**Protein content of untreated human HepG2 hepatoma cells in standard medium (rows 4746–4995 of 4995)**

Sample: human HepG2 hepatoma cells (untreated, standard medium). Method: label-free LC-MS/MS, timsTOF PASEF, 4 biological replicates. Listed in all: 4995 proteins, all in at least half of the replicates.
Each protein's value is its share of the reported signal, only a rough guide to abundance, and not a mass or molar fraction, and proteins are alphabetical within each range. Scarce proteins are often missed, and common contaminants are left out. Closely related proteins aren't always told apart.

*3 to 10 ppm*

| gene | name |
| --- | --- |
| ACTA1 | Actin, alpha skeletal muscle |
| ACTR3B | Actin-related protein 3B |
| AFF4 | AF4/FMR2 family member 4 |
| AGAP3 | Arf-GAP with GTPase, ANK repeat and PH domain-containing protein 3 |
| AKR1E2 | 1,5-anhydro-D-fructose reductase |
| AKT2 | RAC-beta serine/threonine-protein kinase |
| ALDH3A1 | Aldehyde dehydrogenase, dimeric NADP-preferring |
| ALKBH4 | Alpha-ketoglutarate-dependent dioxygenase alkB homolog 4 |
| AP2S1 | AP-2 complex subunit sigma |
| ARHGEF18 | Rho guanine nucleotide exchange factor 18 |
| ARHGEF6 | Rho guanine nucleotide exchange factor 6 |
| ARIH2 | E3 ubiquitin-protein ligase ARIH2 |
| ARL8A | ADP-ribosylation factor-like protein 8A |
| ARPIN | Arpin |
| ARVCF | Splicing regulator ARVCF |
| BAG1 | BAG family molecular chaperone regulator 1 |
| BLTP3A | Bridge-like lipid transfer protein family member 3A |
| BORCS6 | BLOC-1-related complex subunit 6 |
| CASKIN2 | Caskin-2 |
| CASP4 | Caspase-4 |
| CASTOR2 | Cytosolic arginine sensor for mTORC1 subunit 2 |
| CCDC93 | Coiled-coil domain-containing protein 93 |
| CDK13 | Cyclin-dependent kinase 13 |
| CEMIP | Cell migration-inducing and hyaluronan-binding protein |
| CEP170 | Centrosomal protein of 170 kDa |
| CHCHD6 | MICOS complex subunit MIC25 |
| CHD2 | Chromodomain-helicase-DNA-binding protein 2 |
| CIT | Citron Rho-interacting kinase |
| CLN5 | Bis(monoacylglycero)phosphate synthase CLN5 |
| CPNE2 | Copine-2 |
| CRIPT | Cysteine-rich PDZ-binding protein |
| CSNK1E | Casein kinase I isoform epsilon |
| CTAGE3P | Putative cTAGE family member 3 |
| DCUN1D3 | DCN1-like protein 3 |
| DDX59 | Probable ATP-dependent RNA helicase DDX59 |
| DHX35 | Probable ATP-dependent RNA helicase DHX35 |
| DNAJB14 | DnaJ homolog subfamily B member 14 |
| DPCD | Protein DPCD |
| DQX1 | ATP-dependent RNA helicase homolog DQX1 |
| DVL3 | Segment polarity protein dishevelled homolog DVL-3 |
| DYRK1A | Dual specificity tyrosine-phosphorylation-regulated kinase 1A |
| E2F4 | Transcription factor E2F4 |
| EIF4G3 | Eukaryotic translation initiation factor 4 gamma 3 |
| EIF5A2 | Eukaryotic translation initiation factor 5A-2 |
| EP300 | Histone acetyltransferase p300 |
| ERCC4 | DNA repair endonuclease XPF |
| ERCC6 | DNA excision repair protein ERCC-6 |
| ESRP1 | Epithelial splicing regulatory protein 1 |
| EZH2 | Histone-lysine N-methyltransferase EZH2 |
| FAM117B | Protein FAM117B |
| FANCG | Fanconi anemia group G protein |
| FCHSD1 | F-BAR and double SH3 domains protein 1 |
| FHIP2A | FHF complex subunit HOOK interacting protein 2A |
| FUNDC2 | FUN14 domain-containing protein 2 |
| GABPB1 | GA-binding protein subunit beta-1 |
| GASK1B | Golgi-associated kinase 1B |
| GATA4 | Transcription factor GATA-4 |
| GATAD2B | Transcriptional repressor p66-beta |
| GDAP2 | Ganglioside-induced differentiation-associated protein 2 |
| GDPD1 | Lysophospholipase D GDPD1 |
| GHDC | GH3 domain-containing protein |
| GLA | Alpha-galactosidase A |
| GLTPD2 | Glycolipid transfer protein domain-containing protein 2 |
| GORASP1 | Golgi reassembly-stacking protein 1 |
| GPCPD1 | Glycerophosphocholine phosphodiesterase GPCPD1 |
| GPR89A | Golgi pH regulator A |
| GPR89B | Golgi pH regulator B |
| GRPEL2 | GrpE protein homolog 2, mitochondrial |
| GUSB | Beta-glucuronidase |
| H3-7 | Histone H3-7 |
| HAUS7 | HAUS augmin-like complex subunit 7 |
| HAUS8 | HAUS augmin-like complex subunit 8 |
| HERC4 | Probable E3 ubiquitin-protein ligase HERC4 |
| HLCS | Biotin--protein ligase |
| IFIT5 | Interferon-induced protein with tetratricopeptide repeats 5 |
| INPP5D | Phosphatidylinositol 3,4,5-trisphosphate 5-phosphatase 1 |
| ITPR1 | Inositol 1,4,5-trisphosphate-gated calcium channel ITPR1 |
| ITPRID1 | Protein ITPRID1 |
| KATNAL1 | Katanin p60 ATPase-containing subunit A-like 1 |
| KHDRBS3 | KH domain-containing, RNA-binding, signal transduction-associated protein 3 |
| KHNYN | Protein KHNYN |
| KIF23 | Kinesin-like protein KIF23 |
| KIFAP3 | Kinesin-associated protein 3 |
| KMT2A | Histone-lysine N-methyltransferase 2A |
| KRT7 | Keratin, type II cytoskeletal 7 |
| L1CAM | Neural cell adhesion molecule L1 |
| LMCD1 | LIM and cysteine-rich domains protein 1 |
| LNPEP | Leucyl-cystinyl aminopeptidase |
| LPGAT1 | Acyl-CoA:lysophosphatidylglycerol acyltransferase 1 |
| LPIN3 | Phosphatidate phosphatase LPIN3 |
| LRRC42 | Leucine-rich repeat-containing protein 42 |
| LYN | Tyrosine-protein kinase Lyn |
| MAGOH | Protein mago nashi homolog |
| MANF | Mesencephalic astrocyte-derived neurotrophic factor |
| MAP1LC3B2 | Microtubule-associated protein 1 light chain 3 beta 2 |
| MAP4K5 | Mitogen-activated protein kinase kinase kinase kinase 5 |
| MAP7D1 | MAP7 domain-containing protein 1 |
| MAPK12 | Mitogen-activated protein kinase 12 |
| MAPK8 | Mitogen-activated protein kinase 8 |
| MAPKAPK2 | MAP kinase-activated protein kinase 2 |
| MBD3 | Methyl-CpG-binding domain protein 3 |
| MBD4 | Methyl-CpG-binding domain protein 4 |
| MED24 | Mediator of RNA polymerase II transcription subunit 24 |
| MED8 | Mediator of RNA polymerase II transcription subunit 8 |
| MGAT4A | Alpha-1,3-mannosyl-glycoprotein 4-beta-N-acetylglucosaminyltransferase A |
| MICAL1 | [F-actin]-monooxygenase MICAL1 |
| MLYCD | Malonyl-CoA decarboxylase, mitochondrial |
| MPC1 | Mitochondrial pyruvate carrier 1 |
| MPDZ | Multiple PDZ domain protein |
| MPHOSPH8 | M-phase phosphoprotein 8 |
| MSN | Moesin |
| MSTO1 | Protein misato homolog 1 |
| MTCL2 | Microtubule cross-linking factor 2 |
| MTERF4 | Transcription termination factor 4, mitochondrial |
| MTMR2 | Phosphatidylinositol-3,5-bisphosphate 3-phosphatase MTMR2 |
| MYL6B | Myosin light chain 6B |
| N4BP1 | NEDD4-binding protein 1 |
| NABP2 | SOSS complex subunit B1 |
| NAPB | Beta-soluble NSF attachment protein |
| NCAPD3 | Condensin-2 complex subunit D3 |
| NCAPG2 | Condensin-2 complex subunit G2 |
| NEDD1 | Protein NEDD1 |
| NFATC3 | Nuclear factor of activated T-cells, cytoplasmic 3 |
| NFKBIB | NF-kappa-B inhibitor beta |
| NGLY1 | Peptide-N(4)-(N-acetyl-beta-glucosaminyl)asparagine amidase |
| NME3 | Nucleoside diphosphate kinase 3 |
| NMRAL1 | NmrA-like family domain-containing protein 1 |
| NMT2 | Glycylpeptide N-tetradecanoyltransferase 2 |
| NOS1AP | Carboxyl-terminal PDZ ligand of neuronal nitric oxide synthase protein |
| NUB1 | NEDD8 ultimate buster 1 |
| NUDT19 | Acyl-coenzyme A diphosphatase NUDT19 |
| NUDT4B | Diphosphoinositol polyphosphate phosphohydrolase NUDT4B |
| NUS1 | Dehydrodolichyl diphosphate synthase complex subunit NUS1 |
| ORC3 | Origin recognition complex subunit 3 |
| ORC4 | Origin recognition complex subunit 4 |
| OSBPL10 | Oxysterol-binding protein-related protein 10 |
| PAK3 | Serine/threonine-protein kinase PAK 3 |
| PDK1 | [Pyruvate dehydrogenase (acetyl-transferring)] kinase isozyme 1, mitochondrial |
| PGAM4 | Probable phosphoglycerate mutase 4 |
| PHKA2 | Phosphorylase b kinase regulatory subunit alpha, liver isoform |
| PI4KA | Phosphatidylinositol 4-kinase alpha |
| PIK3R1 | Phosphatidylinositol 3-kinase regulatory subunit alpha |
| PLEKHO2 | Pleckstrin homology domain-containing family O member 2 |
| PNPLA2 | Patatin-like phospholipase domain-containing protein 2 |
| POTEF | POTE ankyrin domain family member F |
| PPFIBP1 | Liprin-beta-1 |
| PPP1R18 | Phostensin |
| PPP1R2 | Protein phosphatase inhibitor 2 |
| PRKACB | cAMP-dependent protein kinase catalytic subunit beta |
| PRPF18 | Pre-mRNA-splicing factor 18 |
| PRPF39 | Pre-mRNA-processing factor 39 |
| PRR11 | Proline-rich protein 11 |
| PTP4A2 | Protein tyrosine phosphatase type IVA 2 |
| PTTG1 | Securin |
| RAB11FIP4 | Rab11 family-interacting protein 4 |
| RAB3D | Ras-related protein Rab-3D |
| RAB8B | Ras-related protein Rab-8B |
| RAD54L2 | Helicase ARIP4 |
| RAPGEF6 | Rap guanine nucleotide exchange factor 6 |
| REL | Proto-oncogene c-Rel |
| RFFL | E3 ubiquitin-protein ligase rififylin |
| RGPD4 | RanBP2-like and GRIP domain-containing protein 4 |
| RGPD5 | RANBP2-like and GRIP domain-containing protein 5/6 |
| RINL | Ras and Rab interactor-like protein |
| RINT1 | RAD50-interacting protein 1 |
| RNF220 | E3 ubiquitin-protein ligase RNF220 |
| RPL3L | Ribosomal protein uL3-like |
| RPS6KA4 | Ribosomal protein S6 kinase alpha-4 |
| SCRN2 | Secernin-2 |
| SDSL | Serine dehydratase-like |
| SENP3 | Sentrin-specific protease 3 |
| SERPINB8 | Serpin B8 |
| SFXN3 | Sideroflexin-3 |
| SHROOM2 | Protein Shroom2 |
| SKA3 | Spindle and kinetochore-associated protein 3 |
| SLC12A6 | Solute carrier family 12 member 6 |
| SLC29A1 | Equilibrative nucleoside transporter 1 |
| SMARCD1 | SWI/SNF-related matrix-associated actin-dependent regulator of chromatin subfamily D member 1 |
| SMARCD2 | SWI/SNF-related matrix-associated actin-dependent regulator of chromatin subfamily D member 2 |
| SMG6 | Telomerase-binding protein EST1A |
| SPTB | Spectrin beta chain, erythrocytic |
| SRGAP1 | SLIT-ROBO Rho GTPase-activating protein 1 |
| STAG2 | Cohesin subunit SA-2 |
| STK25 | Serine/threonine-protein kinase 25 |
| SURF2 | Surfeit locus protein 2 |
| SURF6 | Surfeit locus protein 6 |
| TAB3 | TGF-beta-activated kinase 1 and MAP3K7-binding protein 3 |
| TARS3 | Threonine--tRNA ligase 2, cytoplasmic |
| TDRD7 | Tudor domain-containing protein 7 |
| THG1L | Probable tRNA(His) guanylyltransferase |
| TIMM17A | Mitochondrial import inner membrane translocase subunit Tim17-A |
| TIPIN | TIMELESS-interacting protein |
| TLK2 | Serine/threonine-protein kinase tousled-like 2 |
| TMEM120A | Transmembrane protein 120A |
| TMPPE | Transmembrane protein with metallophosphoesterase domain |
| TNFRSF10A | Tumor necrosis factor receptor superfamily member 10A |
| TP53BP2 | Apoptosis-stimulating of p53 protein 2 |
| TRMU | Mitochondrial tRNA-specific 2-thiouridylase 1 |
| TUBB2B | Tubulin beta-2B chain |
| TUT7 | Terminal uridylyltransferase 7 |
| TXNL4A | Thioredoxin-like protein 4A |
| TYSND1 | Peroxisomal leader peptide-processing protease |
| UQCR11 | Cytochrome b-c1 complex subunit 10 |
| USP32 | Ubiquitin carboxyl-terminal hydrolase 32 |
| USP40 | Ubiquitin carboxyl-terminal hydrolase 40 |
| VHL | von Hippel-Lindau disease tumor suppressor |
| VKORC1 | Vitamin K epoxide reductase complex subunit 1 |
| WDSUB1 | WD repeat, SAM and U-box domain-containing protein 1 |
| ZC3H7A | Zinc finger CCCH domain-containing protein 7A |
| ZCRB1 | Zinc finger CCHC-type and RNA-binding motif-containing protein 1 |

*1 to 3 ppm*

| gene | name |
| --- | --- |
| ACTN2 | Alpha-actinin-2 |
| ACTN3 | Alpha-actinin-3 |
| AGO1 | Protein argonaute-1 |
| ANKZF1 | tRNA endonuclease ANKZF1 |
| AP3M2 | AP-3 complex subunit mu-2 |
| ARID1B | AT-rich interactive domain-containing protein 1B |
| ATP1A2 | Sodium/potassium-transporting ATPase subunit alpha-2 |
| BOD1L1 | Biorientation of chromosomes in cell division protein 1-like 1 |
| BORCS7 | BLOC-1-related complex subunit 7 |
| CAMK2G | Calcium/calmodulin-dependent protein kinase type II subunit gamma |
| CCDC88C | Protein Daple |
| CEP41 | Centrosomal protein of 41 kDa |
| DNM3 | Dynamin-3 |
| EIF4E1B | Eukaryotic translation initiation factor 4E type 1B |
| EPHA7 | Ephrin type-A receptor 7 |
| ETNK1 | Ethanolamine kinase 1 |
| FIGNL1 | Fidgetin-like protein 1 |
| GFAP | Glial fibrillary acidic protein |
| GNPDA2 | Glucosamine-6-phosphate deaminase 2 |
| INIP | SOSS complex subunit C |
| IPO8 | Importin-8 |
| LIN7A | Protein lin-7 homolog A |
| LSM6 | U6 snRNA-associated Sm-like protein LSm6 |
| Mgu | Uroporphyrinogen-III synthase |
| MORC3 | MORC family CW-type zinc finger protein 3 |
| MYO5C | Unconventional myosin-Vc |
| NAA16 | N-alpha-acetyltransferase 16, NatA auxiliary subunit |
| NACA4P | Putative nascent polypeptide-associated complex subunit alpha-like protein |
| PIPSL | Putative PIP5K1A and PSMD4-like protein |
| PPP2R2D | Serine/threonine-protein phosphatase 2A 55 kDa regulatory subunit B delta isoform |
| PRKAB2 | 5'-AMP-activated protein kinase subunit beta-2 |
| PRPH | Peripherin |
| PTPRM | Receptor-type tyrosine-protein phosphatase mu |
| RBM47 | RNA-binding protein 47 |
| RBMXL1 | RNA binding motif protein, X-linked-like-1 |
| SIKE1 | Suppressor of IKBKE 1 |
| SLC25A15 | Mitochondrial ornithine transporter 1 |
| TMEM192 | Transmembrane protein 192 |
| WWP1 | NEDD4-like E3 ubiquitin-protein ligase WWP1 |
| ZWILCH | Protein zwilch homolog |